IDH3G, Isocitrate dehydrogenase in Chlorocebus sabaeus

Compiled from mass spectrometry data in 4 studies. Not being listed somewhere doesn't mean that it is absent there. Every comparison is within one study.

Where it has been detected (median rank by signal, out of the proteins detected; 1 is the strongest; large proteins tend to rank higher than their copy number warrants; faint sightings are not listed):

  Vero E6 cells (Chlorocebus sabaeus with Severe acute respiratory syndrome coronavirus 2); rank 1600 of 4400 (3 studies, 1500 to 1800)
  Vero E6 cells; rank 1700 of 5100 (2 studies, 1300 to 2000)
  COS-7 cells; rank 2500 of 7900 (1 study)